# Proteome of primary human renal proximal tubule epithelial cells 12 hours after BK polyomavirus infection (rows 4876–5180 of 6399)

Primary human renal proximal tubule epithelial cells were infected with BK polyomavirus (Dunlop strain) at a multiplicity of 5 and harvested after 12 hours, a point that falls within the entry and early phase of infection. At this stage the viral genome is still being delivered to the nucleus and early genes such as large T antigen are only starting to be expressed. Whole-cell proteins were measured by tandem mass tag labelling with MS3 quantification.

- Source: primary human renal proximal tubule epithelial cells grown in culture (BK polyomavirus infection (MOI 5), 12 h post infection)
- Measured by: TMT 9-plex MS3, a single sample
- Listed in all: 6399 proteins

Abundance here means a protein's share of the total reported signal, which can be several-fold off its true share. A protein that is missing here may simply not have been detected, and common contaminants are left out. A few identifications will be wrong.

4876. OVCA2	22 ppm
4877. TPX2	22 ppm
4878. CMSS1	22 ppm
4879. CBLL1	22 ppm
4880. PRAG1	22 ppm
4881. MRPS11	22 ppm
4882. WBP4	22 ppm
4883. SVIP	22 ppm
4884. APOO	22 ppm
4885. QSOX1	22 ppm
4886. CD14	22 ppm
4887. MPP1	22 ppm
4888. FPGT	22 ppm
4889. BCL7A	22 ppm
4890. RSBN1L	22 ppm
4891. HDAC9	22 ppm
4892. PRKCE	22 ppm
4893. TTC39C	22 ppm
4894. TRAPPC3	22 ppm
4895. GINM1	22 ppm
4896. CHD1L	22 ppm
4897. ADCY9	22 ppm
4898. USP36	22 ppm
4899. LRP8	22 ppm
4900. CPSF4	22 ppm
4901. MID2	22 ppm
4902. CLP1	22 ppm
4903. EMC10	22 ppm
4904. IQSEC2	22 ppm
4905. KBTBD11	22 ppm
4906. PRMT9	22 ppm
4907. CTDP1	22 ppm
4908. VPS13D	22 ppm
4909. BNIP3	22 ppm
4910. CYB5A	22 ppm
4911. FUT8	22 ppm
4912. DSTYK	22 ppm
4913. CWF19L2	22 ppm
4914. LYN	22 ppm
4915. PTK2B	22 ppm
4916. DNAJC25	22 ppm
4917. CBL	22 ppm
4918. FGD1	22 ppm
4919. PTEN	21 ppm
4920. WDR6	21 ppm
4921. CCDC127	21 ppm
4922. AGO4	21 ppm
4923. DSE	21 ppm
4924. BCORL1	21 ppm
4925. PANK2	21 ppm
4926. ATF6	21 ppm
4927. COL4A1	21 ppm
4928. TBC1D22A	21 ppm
4929. UAP1	21 ppm
4930. VPS72	21 ppm
4931. RABL3	21 ppm
4932. SMC5	21 ppm
4933. EXOSC6	21 ppm
4934. MGA	21 ppm
4935. TMCO3	21 ppm
4936. SDR39U1	21 ppm
4937. FCF1	21 ppm
4938. SLC35A1	21 ppm
4939. USP3	21 ppm
4940. MXRA7	21 ppm
4941. EIF5A2	21 ppm
4942. PBLD	21 ppm
4943. POLRMT	21 ppm
4944. ACTR5	21 ppm
4945. CDC20	21 ppm
4946. ABHD6	21 ppm
4947. CNOT10	21 ppm
4948. HAUS1	21 ppm
4949. POLR2L	21 ppm
4950. NBEAL2	21 ppm
4951. RPS15A	21 ppm
4952. LRRC58	21 ppm
4953. CEP97	21 ppm
4954. NHSL1	21 ppm
4955. MAK16	21 ppm
4956. TMT1A	21 ppm
4957. EXOSC2	21 ppm
4958. HPS6	21 ppm
4959. IGFN1	21 ppm
4960. BRD8	21 ppm
4961. STK32C	21 ppm
4962. PARP16	21 ppm
4963. SIKE1	21 ppm
4964. NCOA5	21 ppm
4965. ATP9A	21 ppm
4966. GPX7	21 ppm
4967. PLA2G4B	21 ppm
4968. SFXN2	21 ppm
4969. TBC1D10B	21 ppm
4970. DLGAP5	21 ppm
4971. CD40	21 ppm
4972. HMG20B	21 ppm
4973. ACTBL2	21 ppm
4974. GGPS1	21 ppm
4975. PIH1D1	21 ppm
4976. SLC35F6	21 ppm
4977. SPAST	21 ppm
4978. SNRPF	21 ppm
4979. NDUFAF8	21 ppm
4980. GPN1	21 ppm
4981. C19orf25	21 ppm
4982. NEO1	21 ppm
4983. MFAP1	21 ppm
4984. TTC13	21 ppm
4985. XXYLT1	21 ppm
4986. FAT3	21 ppm
4987. ZNF706	21 ppm
4988. C2orf69	20 ppm
4989. PKIB	20 ppm
4990. NXN	20 ppm
4991. MOCS2	20 ppm
4992. BLOC1S3	20 ppm
4993. PDZD11	20 ppm
4994. ZCCHC24	20 ppm
4995. RRP36	20 ppm
4996. PHAF1	20 ppm
4997. DBR1	20 ppm
4998. HLCS	20 ppm
4999. ABHD4	20 ppm
5000. SHOC2	20 ppm
5001. SLC27A1	20 ppm
5002. CTSL	20 ppm
5003. PRPF38A	20 ppm
5004. PDK3	20 ppm
5005. BSDC1	20 ppm
5006. FAM32A	20 ppm
5007. RPP25L	20 ppm
5008. CYP4F11	20 ppm
5009. CCNK	20 ppm
5010. SYNPO	20 ppm
5011. SUV39H2	20 ppm
5012. STRN4	20 ppm
5013. SHCBP1	20 ppm
5014. PHF23	20 ppm
5015. BTN3A3	20 ppm
5016. WDR45B	20 ppm
5017. PUM2	20 ppm
5018. SCAP	20 ppm
5019. TMED1	20 ppm
5020. SLC22A5	20 ppm
5021. UNK	20 ppm
5022. DCUN1D3	20 ppm
5023. MT1L	20 ppm
5024. NOPCHAP1	20 ppm
5025. DDX49	20 ppm
5026. TRIT1	20 ppm
5027. ISCA1	20 ppm
5028. MAML2	20 ppm
5029. ALG2	20 ppm
5030. RPS6KA5	20 ppm
5031. TTF1	20 ppm
5032. PPCDC	20 ppm
5033. QTRT1	20 ppm
5034. QPCTL	20 ppm
5035. MTA3	20 ppm
5036. RRAD	20 ppm
5037. GTPBP10	20 ppm
5038. ERCC5	20 ppm
5039. SHPK	20 ppm
5040. MBNL1	20 ppm
5041. FHIT	20 ppm
5042. CMTR2	20 ppm
5043. MOCOS	20 ppm
5044. TSR2	20 ppm
5045. MCM8	20 ppm
5046. SF3A2	20 ppm
5047. TPRG1L	20 ppm
5048. CCNB1	20 ppm
5049. TCEA3	20 ppm
5050. PTGR3	20 ppm
5051. RAB35	20 ppm
5052. URB1	20 ppm
5053. CCNT1	20 ppm
5054. KIAA0930	20 ppm
5055. MACO1	20 ppm
5056. PGPEP1	20 ppm
5057. UBE2J2	20 ppm
5058. ICA1	20 ppm
5059. NDUFB4	20 ppm
5060. SLC16A1	20 ppm
5061. IL17RA	20 ppm
5062. TOR1A	20 ppm
5063. KCTD3	20 ppm
5064. NDEL1	20 ppm
5065. FRMD5	20 ppm
5066. MAP9	20 ppm
5067. METTL2B	20 ppm
5068. LSM14B	20 ppm
5069. BCR	20 ppm
5070. CHML	19 ppm
5071. ACYP1	19 ppm
5072. KIN	19 ppm
5073. HPF1	19 ppm
5074. NAGLU	19 ppm
5075. GAB1	19 ppm
5076. PYROXD1	19 ppm
5077. HAUS8	19 ppm
5078. MED22	19 ppm
5079. PSME4	19 ppm
5080. ETV3	19 ppm
5081. IFT57	19 ppm
5082. PRKAG2	19 ppm
5083. USP54	19 ppm
5084. SLC12A7	19 ppm
5085. PARP12	19 ppm
5086. CIAO3	19 ppm
5087. FOLR1	19 ppm
5088. RNF175	19 ppm
5089. NR2F2	19 ppm
5090. WRNIP1	19 ppm
5091. SPARC	19 ppm
5092. AMOT	19 ppm
5093. CDH13	19 ppm
5094. QTRT2	19 ppm
5095. BAD	19 ppm
5096. NID1	19 ppm
5097. DNAL1	19 ppm
5098. NAB2	19 ppm
5099. METTL16	19 ppm
5100. SIRT3	19 ppm
5101. SGPP1	19 ppm
5102. FBLIM1	19 ppm
5103. ACSM2A	19 ppm
5104. AKT3	19 ppm
5105. TMEM11	19 ppm
5106. STARD13	19 ppm
5107. BRD3	19 ppm
5108. DSC2	19 ppm
5109. PRELID1	19 ppm
5110. ITPKC	19 ppm
5111. FZD6	19 ppm
5112. ADSS1	19 ppm
5113. MYO5C	19 ppm
5114. VIRMA	19 ppm
5115. MGMT	19 ppm
5116. UBE4B	19 ppm
5117. FTCD	19 ppm
5118. ATPAF1	19 ppm
5119. SUPT4H1	19 ppm
5120. ATG2A	19 ppm
5121. PPP4C	19 ppm
5122. POP7	19 ppm
5123. SF3B6	19 ppm
5124. SNX11	19 ppm
5125. HAUS4	19 ppm
5126. GNAI1	19 ppm
5127. RAB19	19 ppm
5128. ARHGEF16	19 ppm
5129. ZNF687	19 ppm
5130. LYST	19 ppm
5131. CCDC82	19 ppm
5132. NOSIP	19 ppm
5133. KNOP1	19 ppm
5134. COX11	19 ppm
5135. TNFAIP8L3	19 ppm
5136. ARL6IP4	19 ppm
5137. USP28	19 ppm
5138. TTPAL	19 ppm
5139. STEEP1	19 ppm
5140. PAG1	19 ppm
5141. GSTM5	19 ppm
5142. LAMA3	19 ppm
5143. SLC17A3	19 ppm
5144. LETMD1	19 ppm
5145. CCZ1B	19 ppm
5146. KATNB1	19 ppm
5147. WDR47	19 ppm
5148. EDEM3	19 ppm
5149. NABP2	19 ppm
5150. EIF2B5	19 ppm
5151. C3orf33	18 ppm
5152. PCTP	18 ppm
5153. WDTC1	18 ppm
5154. IRF2	18 ppm
5155. TMEM120A	18 ppm
5156. USP40	18 ppm
5157. CDA	18 ppm
5158. KIRREL1	18 ppm
5159. ABCC3	18 ppm
5160. ZDHHC20	18 ppm
5161. NDC1	18 ppm
5162. PPIG	18 ppm
5163. CETN3	18 ppm
5164. HMCES	18 ppm
5165. LPXN	18 ppm
5166. NMRAL1	18 ppm
5167. BRD2	18 ppm
5168. SGSH	18 ppm
5169. FBXO21	18 ppm
5170. GALNS	18 ppm
5171. FHIP2B	18 ppm
5172. BLTP3B	18 ppm
5173. MTMR3	18 ppm
5174. FIS1	18 ppm
5175. PEF1	18 ppm
5176. SSR1	18 ppm
5177. CCDC134	18 ppm
5178. ZC3H8	18 ppm
5179. NLE1	18 ppm
5180. SEMA4B	18 ppm